# Homo sapiens ASXL1 Polycomb group protein ASXL1 [Q8IXJ9]

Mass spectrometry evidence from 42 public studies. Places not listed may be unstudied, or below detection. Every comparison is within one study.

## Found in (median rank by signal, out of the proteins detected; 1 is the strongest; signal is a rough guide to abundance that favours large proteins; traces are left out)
lymphoma cell lines [no. 490 of 9100 (1 study)]
1321N1 cells [no. 2200 of 11000 (1 study)]
LS180 cells [no. 2500 of 11000 (1 study)]
SK-N-BE(2) cells [no. 2000 of 5600 (1 study)]
MDA-MB-468 cells [no. 2900 of 11000 (1 study)]
SK-N-BE(2) cells (Homo sapiens with Human alphaherpesvirus 3) [no. 2100 of 5600 (1 study)]
D283 Med cells [no. 3200 of 9600 (1 study)]
SK-MEL-28 cells [no. 3700 of 11000 (1 study)]
Huh7 cells [no. 4600 of 10000 (2 studies, 4300 to 5000)]
HAP1 cells [no. 4500 of 8600 (3 studies, 4400 to 5400)]
KBM-7 cells [no. 4200 of 7500 (1 study)]
RKO cells [no. 4300 of 7100 (2 studies, 3600 to 4900)]
Jurkat cells [no. 4500 of 7700 (1 study)]
LPS141 cells [no. 4200 of 6600 (1 study)]
Ishikawa cells [no. 4500 of 6800 (1 study)]
U2OS cells [no. 4900 of 8000 (1 study)]
MDA-MB-231 cells [no. 4400 of 6400 (1 study)]
MD55A3 cells [no. 5000 of 7700 (1 study)]
HEK293 Flp-In cells [no. 5400 of 8400 (1 study)]
HT-29 cells [no. 5100 of 7500 (1 study)]
RC-K8 cells [no. 5300 of 7800 (1 study)]
KCNR cells [no. 5700 of 8700 (1 study)]
MAST109 cells [no. 5900 of 8700 (1 study)]
Mast97 cells [no. 6000 of 8700 (1 study)]
SH-SY5Y cells [no. 6000 of 8700 (1 study)]
HT-1080 cells [no. 6100 of 8900 (1 study)]

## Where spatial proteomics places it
nucleus [NCI-H1568 cells, NCI-H2009 cells, NCI-H727 cells, Flp-In 293 cells, HEK293 cells]
high-density nucleosol, including ribosome [HCC827 cells, MCF7 cells, NCI-H322 cells, U251 cells]

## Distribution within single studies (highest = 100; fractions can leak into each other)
endometrium cancer cell lines 100, bone cancer cell lines 69, urinary tract cancer cells 64, autonomic ganglia cancer cell lines 62, down to biliary tract cancer cell lines 31
HCC1569 cells 100, BT-549 cells 71, HCC1187 cells 69, HCC1937 cells 64, down to SK-BR-3 cells 31
HCC1143 cells 100, HCC38 cells 84, CAL-51 cells 72, MDA-MB-157 cells 68, down to HCC1419 cells 49
MOLT-4 cells 100, MOLT-3 cells 74, DND-41 cells 73, RPMI-8402 cells 71, down to TALL-104 cells 35

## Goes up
primary B cells isolated from human peripheral blood and cultured | EBV infection (2 days) vs uninfected | 1.5x (n=3)
human HCT116 cells | indisulam (24 h) vs DMSO | 2.2x (n=6)
human HEK293T cells | MG132 vs DMSO in complete medium | 3.7x (n=4)
human HEK293T cells | MG132 vs DMSO in cysteine-free medium | 3x (n=4)
human HT-1080 fibrosarcoma cells | elesclomol with CuCl2 vs vehicle (DMSO) | 1.4x (n=3)
human IMR90 lung fibroblasts | 8 uM Bortezomib (4 h) vs untreated, proliferative cells | 2x (n=4)
human IMR90 lung fibroblasts | 8 uM Bortezomib (4 h) vs untreated, senescent cells | 2.2x (n=4)

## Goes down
human HepG2 hepatoma cells | acetaminophen vs DMSO vehicle | 3.1x (n=3)
NP-40-insoluble fraction of human IMR90 lung fibroblasts | replicative senescent vs proliferative | 2.1x (n=4)
NP-40-insoluble fraction of human IMR90 lung fibroblasts | replicative senescent vs proliferative, both ATP-supplemented | 4.3x (n=4)
human NCI-H1944 lung adenocarcinoma cells | IFN-γ (24 h) vs no IFN-γ, both with negative control siRNA | 1.6x (n=3)
human NCI-H1944 lung adenocarcinoma cells | IFN-γ (48 h) vs no IFN-γ, both with negative control siRNA | 1.6x (n=3)
human PaTu-8988T pancreatic cancer cells | 5 uM brequinar (24 h) vs DMSO | 1.6x (n=3)
human SU-DHL-6 diffuse large B cell lymphoma cells | DOT1L inhibitor plus EZH2 inhibitor vs DMSO | 1.6x (n=4)

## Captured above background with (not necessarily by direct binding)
anti-GFP co-IPs from human HEK293T cells expressing eGFP-tagged proteins | wild-type eGFP-FUS co-IP vs FLAG-eGFP control co-IP | quantified only in WT FUS (n=3)
anti-GFP co-IPs from human HEK293T cells expressing eGFP-tagged proteins | P525L eGFP-FUS co-IP vs FLAG-eGFP control co-IP | quantified only in P525L FUS (n=3)
streptavidin pull-downs of biotinylated proteins from human RKO cells expressing TurboID-TRIM52 vs streptavidin pull-downs of biotinylated proteins from human RKO cells expressing TurboID-EGFP | TurboID-TRIM52 pull-down vs TurboID-EGFP pull-down, both untreated | 9.9x (n=3)

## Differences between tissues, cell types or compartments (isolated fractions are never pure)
Homo sapiens | RKO cells vs iPSCs | 4.1x higher (n=3)

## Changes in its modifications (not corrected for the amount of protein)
K559 acetylation (Q8IXJ9): human HAP1 cells | HDAC3 knockout with catalytically inactive HDAC3 vs wild type | 1.4x higher (n=3)
S430 phosphorylation (Q8IXJ9): human BL-2 Burkitt lymphoma cells | 30 min anti-IgM stimulation vs unstimulated, both with DMSO solvent | 2.3x lower (n=2)
S430 phosphorylation (Q8IXJ9): human PC3 prostate cancer cells | 10 µM KBU2046 (4 h) vs vehicle | 2.1x higher (n=3)
S430 phosphorylation (Q8IXJ9): human retinal pigment epithelial cells | USP7 inhibitor (2 h) vs untreated | 1.7x higher (n=3)
S430 phosphorylation (Q8IXJ9): human retinal pigment epithelial cells | USP7 inhibitor (4 h) vs untreated | 2.7x higher (n=2)
S430 phosphorylation (Q8IXJ9): human retinal pigment epithelial cells | okadaic acid vs untreated | 2.6x higher (n=3)
S501 phosphorylation (Q8IXJ9): human OVCAR5 ovarian cancer cells | cisplatin for 24 h vs untreated, V5-CT45 cells | 1.8x lower (n=4)